# Prolow-density lipoprotein receptor-related protein 1 (Lrp1), Rattus norvegicus [G3V928]

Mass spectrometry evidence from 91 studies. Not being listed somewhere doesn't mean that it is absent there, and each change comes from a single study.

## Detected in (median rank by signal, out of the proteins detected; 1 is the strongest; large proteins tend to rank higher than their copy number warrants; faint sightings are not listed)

- biotube graft — rank 40 of 1600 (1 study)
- cardiomyocyte-neuron co-culture — rank 63 of 2500 (1 study)
- lateral septum — rank 97 of 3800 (1 study)
- neurointermediate lobe of pituitary — rank 140 of 7400 (2 studies, 140 to 150)
- tendon — rank 34 of 220 (1 study)
- cardiac fibroblasts — rank 150 of 2800 (1 study)
- Sertoli cells — rank 190 of 4400 (1 study)
- medial prefrontal cortex — rank 260 of 4500 (1 study)
- bone marrow mesenchymal stromal cells — rank 380 of 7300 (1 study)
- frontal cortex — rank 360 of 5800 (2 studies, 190 to 530)
- cochlea — rank 220 of 2000 (1 study)
- medial amygdala — rank 400 of 4500 (1 study)
- oligodendrocyte precursor cells — rank 350 of 3400 (1 study)
- cardiomyocytes — rank 420 of 4000 (3 studies, 360 to 1700)
- cortical neurons — rank 390 of 3300 (2 studies, 300 to 480)
- astrocytes — rank 320 of 2200 (2 studies, 170 to 470)
- ovary — rank 370 of 2400 (1 study)
- hippocampus — rank 520 of 4200 (10 studies, middle half 240 to 690)
- skin — rank 240 of 780 (1 study)
- lung — rank 830 of 7600 (2 studies, 810 to 860)
- R28 cells — rank 670 of 4200 (1 study)
- spinal cord — rank 820 of 6200 (3 studies, 310 to 880)
- neocortex — rank 620 of 3300 (1 study)
- liver — rank 640 of 3400 (11 studies, middle half 450 to 920)
- heart primordium — rank 980 of 7200 (1 study)
- NR8383 cells — rank 910 of 6000 (1 study)
- cerebrospinal fluid — rank 390 of 990 (1 study)
- periodontal ligament — rank 320 of 600 (1 study)
- cerebral cortex — rank 830 of 3900 (1 study)
- primitive heart tube — rank 1100 of 7100 (1 study)
- left atrium — rank 1100 of 5600 (1 study)
- right atrium — rank 1100 of 5700 (1 study)
- brain — rank 870 of 3300 (6 studies, 110 to 1900)
- nucleus accumbens — rank 1200 of 5900 (2 studies, 280 to 2100)
- RCS cells — rank 910 of 3400 (1 study)
- heart ventricle — rank 770 of 2100 (1 study)
- right ventricle — rank 1300 of 5300 (1 study)
- C6 cells — rank 510 of 770 (1 study)
- trigeminal ganglion — rank 1300 of 4800 (1 study)
- spermatocytes — rank 1300 of 4300 (1 study)
- skeletal muscle — rank 1100 of 3400 (1 study)
- left ventricle — rank 1500 of 5400 (1 study)
- cerebellum molecular layer — rank 1500 of 5100 (1 study)
- colon — rank 880 of 1800 (1 study)
- atrial cardiomyocytes — rank 1400 of 4400 (1 study)
- prostate — rank 1400 of 3900 (1 study)
- cerebellar white matter — rank 1600 of 4900 (1 study)
- testis — rank 1800 of 5600 (1 study)
- kidney — rank 2100 of 7300 (3 studies, 2000 to 2900)
- spermatids — rank 1700 of 4200 (1 study)
- heart left ventricle — rank 1500 of 3300 (4 studies, 240 to 2500)
- submandibular gland — rank 1900 of 4700 (1 study)
- spinal dorsal horn — rank 1100 of 1700 (1 study)
- INS-1E cells — rank 3100 of 10000 (1 study)
- primary hepatocytes — rank 1400 of 2200 (1 study)
- thymus — rank 2000 of 3800 (1 study)
- heart — rank 2600 of 5500 (4 studies, 680 to 3000)
- glomerulus — rank 3100 of 6200 (1 study)

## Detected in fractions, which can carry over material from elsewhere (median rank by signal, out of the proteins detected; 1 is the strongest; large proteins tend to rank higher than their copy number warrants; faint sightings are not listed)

- L6 myoblasts, membranes — rank 7 of 6200 (1 study)
- cardiomyocytes, membranes and myofilaments — rank 10 of 1500 (1 study)
- cortical neurons, cell surface — rank 20 of 830 (1 study)
- frontal cortex, synaptosomes — rank 130 of 6700 (1 study)
- hippocampus, synaptoneurosomes — rank 120 of 3800 (1 study)
- right ventricle, mitochondria — rank 170 of 2500 (1 study)
- prefrontal cortex, synaptosomes — rank 150 of 1800 (1 study)
- liver, microsomes — rank 290 of 5400 (1 study)
- striatum, membranes — rank 610 of 2400 (1 study)
- cultured neurons, membranes — rank 630 of 2300 (1 study)
- INS-1E cells, nucleus — rank 2000 of 9300 (1 study)
- INS-1E cells, membranes — rank 2200 of 9300 (1 study)

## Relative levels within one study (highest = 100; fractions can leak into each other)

- lung 100, skeletal muscle 60, testis 37, kidney 29
- fractions of INS-1E cells: nucleus 100, membranes 78, whole 50, cytoplasm 8

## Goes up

- Tbx18 transduction vs GFP transduction — neonatal rat ventricular myocytes in culture — 2.1-fold (n=5)

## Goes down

- 3 days of differentiation vs undifferentiated myoblasts — membrane-enriched fraction of rat L6 myoblast cell line differentiated into myotubes — 1.8-fold (n=3)
- 7-day myotubes vs undifferentiated myoblasts — membrane-enriched fraction of rat L6 myoblast cell line differentiated into myotubes — 2.4-fold (n=3)
- collagenase (24 h) vs untreated — precision-cut liver slices from adult Wistar rats cultured ex vivo — 1.6-fold (n=3)
- iE-DAP (24 h) vs untreated — rat alveolar macrophage NR8383 cells — 1.8-fold (n=4)

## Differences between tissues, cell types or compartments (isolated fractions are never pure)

- cardiac fibroblasts vs cardiomyocytes — Rattus norvegicus — 2.5-fold higher (n=3)
- cytoplasm vs total lysate — Rattus norvegicus INS-1E cells — 8.2-fold lower (n=3)
- nucleus vs total lysate — Rattus norvegicus INS-1E cells — 1.9-fold higher (n=3)
- tubules vs glomeruli, after ex vivo perifusion — Rattus norvegicus — 7.2-fold lower (n=3)
- left atrium vs left ventricle — heart tissue of rats — 1.6-fold higher (n=3)
- lung vs kidney — Rattus norvegicus — 3.2-fold higher (n=4)
- leg muscle vs kidney — Rattus norvegicus — 2.3-fold higher (n=4)